## Myotilin (MYOT), Bos taurus

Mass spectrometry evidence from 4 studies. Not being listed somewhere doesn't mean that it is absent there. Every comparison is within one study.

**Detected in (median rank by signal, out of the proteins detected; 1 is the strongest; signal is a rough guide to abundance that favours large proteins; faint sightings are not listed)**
- skeletal muscle [#80 of 580 (2 studies, 76 to 84)]
- longissimus thoracis muscle [#83 of 600 (1 study)]

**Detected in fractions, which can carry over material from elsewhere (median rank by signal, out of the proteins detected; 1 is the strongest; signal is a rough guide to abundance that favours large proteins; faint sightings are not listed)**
- heart, mitochondria [#1000 of 3500 (1 study)]